# Gatc, Glutamyl-tRNA(Gln) amidotransferase subunit C, mitochondrial in Mus musculus [Q8CBY0]

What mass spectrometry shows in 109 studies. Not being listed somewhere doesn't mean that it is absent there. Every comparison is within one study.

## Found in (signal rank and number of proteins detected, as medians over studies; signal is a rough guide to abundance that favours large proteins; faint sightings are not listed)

* intestinal crypts — no. 700 of 4100 (1 study)
* testis — no. 2300 of 8900 (2 studies, 700 to 3900)
* glomerulus — no. 2200 of 7400 (2 studies, 1800 to 2500)
* C2C12 myotubes — no. 2000 of 5300 (2 studies, 1400 to 2500)
* hepatocytes — no. 2000 of 5300 (2 studies, 1000 to 2900)
* brown adipose tissue — no. 2200 of 6000 (2 studies, 1600 to 2900)
* left ventricle — no. 2100 of 4900 (3 studies, 660 to 2300)
* heart — no. 2000 of 4400 (13 studies, middle half 1300 to 2300)
* mIMCD3 cells — no. 2300 of 5400 (1 study)
* right ventricle — no. 2300 of 5000 (2 studies, 2200 to 2300)
* cortex — no. 2800 of 6700 (1 study)
* neural progenitor cells — no. 2800 of 6300 (1 study)
* heart left ventricle — no. 2300 of 4200 (1 study)
* nucleus accumbens — no. 2600 of 5400 (1 study)
* soleus muscle — no. 2200 of 3800 (2 studies, 1300 to 3200)
* astrocytes — no. 3100 of 6800 (2 studies, 3000 to 3100)
* skeletal muscle — no. 2500 of 4200 (6 studies, 520 to 3800)
* left atrium — no. 2900 of 5500 (1 study)
* kidney tubules — no. 3200 of 6600 (1 study)
* Neuro-2a cells — no. 3400 of 7200 (2 studies, 2400 to 4400)
* hippocampus — no. 3300 of 6700 (6 studies, 2200 to 5200)
* embryonic stem cells — no. 3200 of 6200 (2 studies, 2200 to 4100)
* cardiomyocytes — no. 3100 of 5800 (2 studies, 2600 to 3700)
* intestine — no. 3600 of 7800 (2 studies, 3200 to 4100)
* quadriceps muscle — no. 2900 of 4700 (2 studies, 2300 to 3400)
* colon epithelium (Mus musculus with Citrobacter rodentium) — no. 3400 of 6300 (1 study)
* kidney — no. 3500 of 6600 (6 studies, 3400 to 4500)
* gastrocnemius muscle — no. 3000 of 4700 (2 studies, 2700 to 3300)
* hepatoma cells — no. 4100 of 8600 (1 study)
* cerebral cortex — no. 3700 of 7000 (5 studies, 2900 to 5500)
* right atrium — no. 3300 of 5500 (1 study)
* liver-recruited macrophages — no. 3100 of 4600 (1 study)
* pancreatic islets — no. 3500 of 5900 (1 study)
* BMA3.1A7 cells — no. 3600 of 5500 (1 study)
* small cell lung cancer cells — no. 3600 of 5700 (1 study)
* intestinal epithelial cells — no. 4100 of 7300 (1 study)
* liver — no. 3900 of 6400 (17 studies, middle half 2300 to 4500)
* colon — no. 4600 of 8800 (3 studies, 580 to 5100)
* CD8+ T cells — no. 4400 of 7900 (1 study)
* adipose tissue — no. 4100 of 6500 (1 study)
* cerebellum — no. 3900 of 5700 (2 studies, 3700 to 4200)
* hippocampal neurons — no. 4700 of 8000 (1 study)
* pluripotent stem cells — no. 4500 of 7000 (1 study)
* Hepa 1-6 cells — no. 4900 of 7800 (1 study)
* stomach — no. 4900 of 7700 (1 study)
* brain — no. 5200 of 8300 (5 studies, 2900 to 6800)
* pancreatic cancer cells — no. 4900 of 7100 (1 study)
* hypothalamus — no. 5000 of 7100 (2 studies, 4900 to 5000)
* fibroblasts — no. 5400 of 7900 (1 study)

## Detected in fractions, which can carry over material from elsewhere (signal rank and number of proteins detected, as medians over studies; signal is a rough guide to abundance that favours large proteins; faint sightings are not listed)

* heart, membranes — no. 740 of 2700 (1 study)
* mesothelial cells, membranes — no. 1600 of 6000 (1 study)

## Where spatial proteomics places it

* mitochondrion — E14TG2a cells

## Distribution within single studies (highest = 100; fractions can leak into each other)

* left ventricle 100, right ventricle 94, left atrium 62, right atrium 43
* fractions of 4T1 cells: motile vesicles 100, blebbisomes 71, 2800 g pellet 7

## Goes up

* primary B cells from mouse lymph nodes; activated vs naive: quantified only in Activated control (n=3)
* B cells purified from lymph nodes of adult C57BL/6 mice; anti-CD40 (40 h) vs naive: quantified only in CD40 (n=3)
* primary CD4+ T cells from mice transduced with an empty vector; CD3/CD28 activation for 24 h vs non-stimulated, empty vector: 1.7-fold (n=4)
* primary CD4+ T cells from mice transduced with an empty vector; CD3/CD28 activation for 48 h vs non-stimulated, empty vector: 2.4-fold (n=4)
* CD8+ T cells from wild-type mice; CD3/CD28 stimulation for 48 h vs not stimulated, Foxk1 knockout: 1.7-fold (n=4)
* ultrapure mitochondria isolated from hearts of 17-week-old mice; Ssbp1 knockout vs control: 1.4-fold (n=5)
* inguinal white adipose tissue of adult male C57BL/6J mice; high-fat diet-induced obesity vs chow-fed control: quantified only in high-fat diet (n=5)
* kidney of C57BL/6J mice; 4 weeks vs 1 week of age: 1.7-fold (n=10)
* liver tissue of adult male C57BL/6N mice on a chow diet; IMT vs vehicle, both on a chow diet: 1.6-fold (n=3)
* liver tissue of adult male C57BL/6N mice on a high-fat diet; IMT vs vehicle, both on a high-fat diet: 1.9-fold (n=3)
* ultrapure mitochondria isolated from liver of adult male C57BL/6N mice on a chow diet; IMT vs vehicle, both on a chow diet: 1.5-fold (n=3)
* liver of male C57BL/6J mice; cold (5 °C) vs thermoneutral (30 °C), 3 weeks: 1.8-fold (n=8)
* sorted male germ cells from mouse testis; zygotene vs leptotene spermatocytes: 1.7-fold (n=3)
* subcutaneous white adipose tissue of male C57BL/6J mice; cold (5 °C) vs thermoneutral (30 °C), 3 weeks: 3.7-fold (n=5)

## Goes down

* splenic follicular B cells from mice, sorted and activated in culture with anti-IgM and IL-4 for 24 h; Myc knockout vs control: quantified only in Control (n=3)
* splenic CD23+ B cells from mice, purified and stimulated in vitro; TLR9 ligand added vs none, in Rock1 knockout B cells stimulated with anti-IgM and anti-CD40: 1.4-fold (n=4)
* interscapular brown adipose tissue of mice; high-fat diet vs normal chow diet: 1.5-fold (n=4)
* C2C12 mouse myotubes; sorafenib vs DMSO: quantified only in DMSO control (n=3)
* primary CD4+ T cells from mice transduced with a Foxk1 vector vs primary CD4+ T cells from mice transduced with an empty vector; FOXK1 overexpression vs empty vector, both activated with CD3/CD28 for 48 h: 1.5-fold (n=4)
* in vitro activated cytotoxic T lymphocytes from mouse, maintained in IL-2; Usp30 knockout vs wild type, both restimulated with anti-CD3 for 4.5 h plus cycloheximide: 3-fold (n=4)
* in vitro activated cytotoxic T lymphocytes from mouse, maintained in IL-2; cycloheximide vs none, during 4.5 h anti-CD3 restimulation, Usp30 knockout: 3.6-fold (n=4)
* kidney of 21-month-old male C57BL/6J mice; young plasma sEV injection vs PBS injection: 1.3-fold (n=4)
* mouse MBEC4 brain microvascular endothelial cells; low arginine vs normal arginine medium, both with GCN2iB: quantified only in GCN2iB control (n=3)
* mouse RAW264.7 macrophage cells; heat stress vs control: 1.5-fold (n=3)
* right ventricle of mice; Pkp2 conditional knockout vs control: 1.6-fold (n=5)
* sorted male germ cells from mouse testis; round spermatids vs late diplotene spermatocytes: 2.3-fold (n=3)

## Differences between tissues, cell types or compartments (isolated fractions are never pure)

* extracellular vesicles from mouse 4T1 breast cancer cells; MoVes vs small EVs: quantified only in MoVes (n=3)
* Mus musculus nuclear extract; kidney vs liver, ZT4: 2.4-fold higher (n=3)
* Mus musculus nuclear extract; kidney vs liver, ZT7: 2.5-fold higher (n=3)
* heart tissue of mice; left atrium vs left ventricle: 1.6-fold lower (n=3)
* heart tissue of mice; right atrium vs right ventricle: 2.2-fold lower (n=3)